# Chorismate mutase (aro7) in Schizosaccharomyces pombe

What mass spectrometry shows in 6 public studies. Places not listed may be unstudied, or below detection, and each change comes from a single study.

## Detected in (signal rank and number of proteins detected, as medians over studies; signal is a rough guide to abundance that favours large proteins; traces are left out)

cultured cells [rank 1100 of 2400 (4 studies, 640 to 1500)]

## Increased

Schizosaccharomyces pombe whole-cell lysates; phosphate-free medium for 24 h vs before starvation: 1.3-fold
culture medium of Schizosaccharomyces pombe cells grown in defined synthetic medium for 12 h; phosphate starvation for 12 h vs phosphate-replete medium: 3.3-fold (n=3)